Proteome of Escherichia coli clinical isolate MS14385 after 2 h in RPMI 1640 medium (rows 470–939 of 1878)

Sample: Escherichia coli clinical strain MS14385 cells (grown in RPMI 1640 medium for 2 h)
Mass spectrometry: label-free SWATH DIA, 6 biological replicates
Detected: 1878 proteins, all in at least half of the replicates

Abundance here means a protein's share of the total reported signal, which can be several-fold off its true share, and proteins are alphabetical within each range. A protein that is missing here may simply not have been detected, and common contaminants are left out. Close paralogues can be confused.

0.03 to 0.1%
argG [P0A6E4]; bamB [P77774]; cadA [P0A9H3]; cysS [P21888]; damX [P11557]; der [P0A6P5]; dksA [P0ABS1]; fabZ [P0A6Q6]; ftsY [P10121].
fumB [P14407]; fur [P0A9A9]; gadB [P69910]; glgC [P0A6V1]; glgP [P0AC86]; glmM [P31120]; glnB [P0A9Z1]; gltD [P09832]; greA [P0A6W5].
guaC [P60560]; hemY [P0ACB7]; infA [P69222]; ldhA [P52643]; lpoA [P45464]; manA [P00946]; menB [P0ABU0]; mrcB [P02919]; msyB [P25738].
mtlA [P00550]; nirB [P08201]; nrdB [P69924]; nuoB [P0AFC7]; ompW [P0A915]; panB [P31057]; pdxJ [P0A794]; pepE [P0A7C6]; plsB [P0A7A7].
ppk [P0A7B1]; prfB [P07012]; proQ [P45577]; purM [P08178]; rapA [P60240]; spy [P77754]; sra [P68191]; sufD [P77689]; suhB [P0ADG4].
tldD [P0AGG8]; treA [P13482]; trpB [P0A879]; ucpA [P37440]; ugd [P76373]; ushA [P07024]; uvrA [P0A698]; ybiS [P0AAX8]; ygaM [P0ADQ7].
yhhX [P46853]; yjdN [P16681]; yjgR [P39342]; ynjE [P78067]; zapG [P0ADW3].

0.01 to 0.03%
accB [P0ABD8]; acs [P27550]; alaA [P0A959]; alaC [P77434]; aldA [P25553]; aphA [P0AE22]; appA [P07102]; apt [P69503]; araF [P02924]; arcB [P0AEC3]; argT [P09551]; aroA [P0A6D3]; aroB [P07639]; aroC [P12008]; aroD [P05194]; aroG [P0AB91]; aroH [P00887]; aroK [P0A6D7]; asmA [P28249]; atpC [P0A6E6]; baeR [P69228].
bcsB [P37652]; bcsC [P37650]; bepA [P66948]; bglA [Q46829]; bglX [P33363]; bioD2 [P0A6E9]; btuE [P06610]; can [P61517]; cdd [P0ABF6]; chpB [P33647]; chrR [P0AGE6]; cmk [P0A6I0]; cnoX [P77395]; coaBC [P0ABQ0]; cobB [P75960]; cpoB [P45955]; cpxR [P0AE88]; cra [P0ACP1]; cspA [P0A9X9]; cueO [P36649]; cusA [P38054].
cusB [P77239]; cutC [P67826]; cyoA [P0ABJ1]; cysE [P0A9D4]; cysH [P17854]; cysI [P17846]; cysJ [P38038]; cysP [P16700]; darP [P0A8X0]; dcd [P28248]; dcp [P24171]; dcyD [P76316]; ddlB [P07862]; deaD [P0A9P6]; dhaK [P76015]; dhaL [P76014]; dhaM [P37349]; dld [P06149]; dmsB [P18776]; dnaJ [P08622]; dnaN [P0A988].
dolP [P64596]; dsbC [P0AEG6]; dsdA [P00926]; dut [P06968]; dxs [P77488]; eco [P23827]; efeO [P0AB24]; efp [P0A6N4]; elaA [P0AEH3]; elbB [P0ABU5]; engB [P0A6P7]; erfK [P39176]; erpA [P0ACC3]; fadB [P21177]; fadE [Q47146]; fdhE [P13024]; fdoH [P0AAJ5]; fhuA [P06971]; fic [P20605]; fmt [P23882]; folD [P24186].
folP [P0AC13]; fre [P0AEN1]; frmA [P25437]; frsA [P04335]; fruA [P20966]; fruB [P69811]; ftsA [P0ABH0]; fucI [P69922]; fucO [P0A9S1]; fucU [P0AEN8]; fumA [P0AC33]; galE [P09147]; galF [P0AAB6]; galK [P0A6T3]; galT [P09148]; garD [P39829]; gcd [P15877]; gdhA [P00370]; gfcE [P0A932]; glgB [P07762]; glk [P0A6V8].
glnE [P30870]; glnQ [P10346]; gloB [P0AC84]; glpT [P08194]; glpX [P0A9C9]; glyQ [P00960]; gmk [P60546]; gor [P06715]; gph [P32662]; gpr [Q46851]; gpsA [P0A6S7]; grxD [P0AC69]; gsiB [P75797]; gstB [P0ACA7]; gudD [P0AES2]; gutQ [P17115]; hcp [P75825]; hcr [P75824]; hemB [P0ACB2]; hemC [P06983]; hemE [P29680].
hemH [P23871]; hemN [P32131]; hflX [P25519]; hisA [P10371]; hisB [P06987]; hisF [P60664]; hisJ [P0AEU0]; hmp [P24232]; hpf [P0AFX0]; hpt [P0A9M2]; hrpA [P43329]; hscA [P0A6Z1]; hsdM [P08957]; hslO [P0A6Y5]; hslV [P0A7B8]; hxpA [P77625]; hyaE [P19931]; hypB [P0AAN3]; ilvA [P04968]; ilvE [P0AB80]; ispB [P0AD57].
kdgR [P76268]; kdsB [P04951]; ldcC [P52095]; lepA [P60785]; lepB [P00803]; ligA [P15042]; lipA [P60716]; lldD [P33232]; loiP [P25894]; lolA [P61316]; lolB [P61320]; lpoB [P0AB38]; lptB [P0A9V1]; lptD [P31554]; lpxA [P0A722]; maeA [P26616]; mak [P23917]; malM [P03841]; manZ [P69805]; map [P0AE18]; mdoD [P40120].
mdoH [P62517]; metH [P13009]; metJ [P0A8U6]; miaA [P16384]; miaB [P0AEI1]; minE [P0A734]; mlaA [P76506]; mlaD [P64604]; mnmE [P25522]; moeA [P12281]; mog [P0AF03]; mpl [P37773]; mppA [P77348]; mprA [P0ACR9]; mscS [P0C0S1]; msrA [P0A744]; mtlD [P09424]; mtnN [P0AF12]; mug [P0A9H1]; mukB [P22523]; murA [P0A749].
murC [P17952]; murD [P14900]; murE [P22188]; murF [P11880]; murG [P17443]; mutS [P23909]; nagA [P0AF18]; nagD [P0AF24]; nagE [P09323]; nagZ [P75949]; nanA [P0A6L4]; nanE [P0A761]; nanM [P39371]; napA [P33937]; narL [P0AF28]; narZ [P19319]; nemA [P77258]; nfsA [P17117]; nfsB [P38489]; nfuA [P63020]; nikA [P33590].
nlpD [P0ADA3]; nnr [P31806]; norW [P37596]; nrdD [P28903]; nrdR [P0A8D0]; nrfA [P0ABK9]; nuoA [P0AFC3]; nuoE [P0AFD1]; nuoI [P0AFD6]; nusB [P0A780]; obgE [P42641]; ompX [P0A917]; oppD [P76027]; oppF [P77737]; otsA [P31677]; oxyR [P0ACQ4]; parC [P0AFI2]; pdxB [P05459]; pdxH [P0AFI7]; pdxI [P25906]; pepP [P15034].
pflA [P0A9N4]; phoP [P23836]; phoU [P0A9K7]; pliG [P76002]; pntA [P07001]; pntB [P0AB67]; ppiA [P0AFL3]; ppsR [P0A8A4]; ppx [P0AFL6]; pqiB [P43671]; prc [P23865]; prfC [P0A7I4]; proB [P0A7B5]; proC [P0A9L8]; proXp-y [P64483]; psd [P0A8K1]; pspA [P0AFM6]; pspE [P23857]; psuG [P33025]; pth [P0A7D1]; ptrA [P05458].
purE [P0AG18]; purK [P09029]; purU [P37051]; pxpC [P75745]; pyrE [P0A7E3]; pyrF [P08244]; qmcA [P0AA53]; queC [P77756]; raiA [P0AD49]; rapZ [P0A894]; rbfA [P0A7G2]; rcsB [P0DMC7]; rdgB [P52061]; recB [P08394]; relA [P0AG20]; rfbB [P37759]; rfbC [P37745]; rfbD [P37760]; ribB [P0A7J0]; ribC [P0AFU8]; ribD [P25539].
rihA [P41409]; rlmB [P63177]; rlmJ [P37634]; rlmL [P75864]; rlpA [P10100]; rluD [P33643]; rnc [P0A7Y0]; rng [P0A9J0]; rob [P0ACI0]; rodZ [P27434]; rof [P0AFW8]; rph [P0CG19]; rplW [P0ADZ0]; rseB [P0AFX9]; rsmC [P39406]; rsmH [P60390]; sbcC [P13458]; sdhD [P0AC44]; secD [P0AG90]; selA [P0A821]; seqA [P0AFY8].
slt [P0AGC3]; slyA [P0A8W2]; sohB [P0AG14]; solA [P40874]; sopA [P62556]; sopB [P62558]; ssb [P0AGE0]; sspB [P0AFZ3]; sufB [P77522]; sufS [P77444]; surE [P0A840]; tam [P76145]; tamB [P39321]; tas [P0A9T4]; tatA [P69428]; tesB [P0AGG2]; thrA [P00561]; thrC [P00934]; thyA [P0A884]; trkA [P0AGI8]; trmB [P0A8I5].
trpE [P00895]; trpGD [P00904]; truD [Q57261]; trxC [P0AGG4]; tsx [P0A927]; tyrB [P04693]; ubiD [P0AAB4]; ubiE [P0A887]; ubiK [Q46868]; udk [P0A8F4]; ugpB [P0AG80]; usg [P08390]; uspD [P0AAB8]; uvrB [P0A8F8]; uxuB [P39160]; wecB [P27828]; xdhD [Q46814]; xthA [P09030]; yajG [P0ADA5]; yajL [Q46948]; yajO [P77735].
ybaB [P0A8B5]; ybaK [P0AAR3]; ybaY [P77717]; ybeD [P0A8J4]; ybgI [P0AFP6]; ybgS [P0AAV6]; ybhC [P46130]; ybhG [P75777]; ybiT [P0A9U3]; yceF [P0A729]; yceH [P29217]; ycfP [P0A8E1]; ychN [P0AB52]; yciI [P0AB55]; ydcL [P64451]; ydcS [P76108]; ydgJ [P77376]; ydhF [P76187]; ydhR [P0ACX3]; ydiJ [P77748]; yeaY [P0AA91].
yebF [P33219]; yebV [P64503]; yeeN [P0A8A2]; yehZ [P33362]; yejK [P33920]; yfcE [P67095]; yfcF [P77544]; yfcH [P77775]; yfcZ [P0AD33]; yfdQ [P76513]; yfeX [P76536]; yfgD [P76569]; yfgM [P76576]; yfhM [P76578]; yfiF [P0AGJ5]; ygdI [P65292]; ygeW [Q46803]; ygfK [Q46811]; yghU [Q46845]; ygiC [P0ADT5]; ygiF [P30871].
ygiM [P0ADT8]; yhbO [P45470]; yhbS [P63417]; yhgF [P46837]; yhhA [P0ADX7]; yhiI [P37626]; yhjG [P37645]; yhjJ [P37648]; yiaF [P0ADK0]; yibD [P11290]; yibT [Q2M7R5]; yicC [P23839]; yicH [P31433]; yidA [P0A8Y5]; yidC [P25714]; yigL [P27848]; yihD [P0ADP9]; yiiM [P32157]; yiiS [P32162]; yjdC [P0ACU7]; ykgG [P77433].
ymdB [P0A8D6]; yncE [P76116]; ynfF [P77783]; ynfG [P0AAJ1]; yniA [P77739]; yoaB [P0AEB7]; yqjG [P42620]; yraR [P45469]; yrdA [P0A9W9]; ytfE [P69506]; ytfQ [P39325]; zipA [P77173].